Sus scrofa ZMIZ2, Zinc finger MIZ domain-containing protein 2 isoform X5

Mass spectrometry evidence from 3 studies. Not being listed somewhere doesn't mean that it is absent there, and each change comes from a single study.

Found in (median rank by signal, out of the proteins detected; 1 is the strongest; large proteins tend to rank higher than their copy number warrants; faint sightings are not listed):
- pancreatic ductal organoids	#4200 of 8300 (1 study)
- anterior pituitary cells	#4100 of 6400 (1 study)

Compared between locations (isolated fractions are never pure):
- jejunum vs proximal colon — gastrointestinal mucus of adult pig — 1.3x lower (n=3)